# cyclo(Tyr-Pro)

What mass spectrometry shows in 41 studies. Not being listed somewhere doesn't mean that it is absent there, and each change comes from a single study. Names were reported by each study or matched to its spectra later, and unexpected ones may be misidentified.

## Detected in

* cultured cells (Bacillus subtilis)  3 studies
* cultured cells (Escherichia coli)  2 studies
* cultured cells (Pseudomonas aeruginosa)  2 studies
* cultured cells (Actinomycetales)  1 study
* cultured cells (Amycolatopsis)  1 study
* cultured cells (Amycolatopsis japonicum)  1 study
* cultured cells (Aspergillus section Flavi)  1 study
* cultured cells (Bacillus amyloliquefaciens)  1 study
* cultured cells (Bacillus cereus)  1 study
* cultured cells (Bacillus simplex)  1 study
* cultured cells (Bacteria)  1 study
* cultured cells (Bacteroides fragilis)  1 study
* cultured cells (Bacteroides thetaiotaomicron)  1 study
* cultured cells (Burkholderia sp.)  1 study
* whole animal (Caenorhabditis elegans)  1 study
* whole worm (Caenorhabditis elegans)  1 study
* brewed coffee (Coffea arabica)  1 study
* cultured cells (Erwinia endophytica)  1 study
* urine (Homo sapiens)  1 study
* feces (Homo sapiens)  1 study
* milk (Homo sapiens)  1 study
* cultured cells (Lacticaseibacillus casei)  1 study
* cultured cells (Nostoc punctiforme)  1 study
* cultured cells (Penicillium citrinum)  1 study
* cultured cells (Pseudomonas baetica)  1 study
* cultured cells (Pseudomonas donghuensis)  1 study
* cultured cells (Pseudomonas fluorescens)  1 study
* cultured cells (Pseudomonas frederiksbergensis)  1 study
* cultured cells (Pseudomonas monteilii)  1 study
* cultured cells (Pseudomonas plecoglossicida)  1 study
* cultured cells (Pseudomonas putida)  1 study
* cultured cells (Pseudomonas vranovensis)  1 study
* cultured cells (Rahnella aquatilis)  1 study
* herbarium specimen (Solanum asperum)  1 study
* tuber skin (Solanum tuberosum with Colletotrichum coccodes)  1 study
* cultured cells (Staphylococcus aureus)  1 study
* cultured cells (Streptomyces cattleya)  1 study
* cultured cells (Streptomyces coelicolor)  1 study
* cultured cells (Streptomyces sp.)  1 study
* cultured cells (Talaromyces amestolkiae)  1 study
* cultured cells (Xenorhabdus nematophila)  1 study
* cultured cells (Yokenella regensburgei)  1 study
* feces (microbial community)  1 study
* vinegar (microbial community)  1 study
* cereal vinegar sediment (microbial community)  1 study
* river water (microbial community)  1 study
* cultured cells (unidentified bacterium (cheese culture strain JB182))  1 study

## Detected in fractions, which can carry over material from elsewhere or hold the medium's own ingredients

* cultured cells, culture medium (Staphylococcus aureus)  4 studies
* cultured cells, culture medium (Bacteroides sp.)  1 study
* cultured cells, culture medium (Bifidobacterium angulatum)  1 study
* culture medium (Caenorhabditis elegans)  1 study
* cultured cells, culture medium (Clostridium cadaveris)  1 study
* cultured cells, culture medium (Cutibacterium acnes with Staphylococcus aureus)  1 study
* cultured cells, culture medium (Desmonostoc sp. PCC 7906)  1 study
* cultured cells, culture medium (Gardnerella vaginalis)  1 study
* cultured cells, culture medium (Lactobacillus crispatus)  1 study
* cultured cells, culture medium (Mastigocladus laminosus)  1 study
* cultured cells, culture medium (Nostoc punctiforme)  1 study
* cultured cells, culture medium (Stanieria cyanosphaera)  1 study
* cultured cells, culture medium (Synechococcus elongatus)  1 study
* culture medium (microbial community with Mus musculus)  1 study